Title: Protein lilliputian (CELE_F32D1.7) in Caenorhabditis elegans

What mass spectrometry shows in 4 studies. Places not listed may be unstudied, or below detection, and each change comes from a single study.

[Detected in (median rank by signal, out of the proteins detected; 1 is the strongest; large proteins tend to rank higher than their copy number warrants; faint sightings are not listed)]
- whole organism [rank 2500 of 4800 (2 studies, 2300 to 2700)]

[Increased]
- UV-B (60 mJ/cm2, 6 h) vs mock treatment — whole L1 larvae of Caenorhabditis elegans (wild type N2) — 1.8-fold (n=5)
- UV-B (60 mJ/cm2, 6 h) vs mock treatment — whole L1 larvae of Caenorhabditis elegans lin-52(n771) mutants — 1.5-fold (n=5)
- day 5 vs day 1 of adulthood, wild type — whole adult C. elegans worms — 3.4-fold (n=4)
- daf-2(e1370) vs wild type, both at day 15 of adulthood — whole adult C. elegans worms — 3-fold (n=4)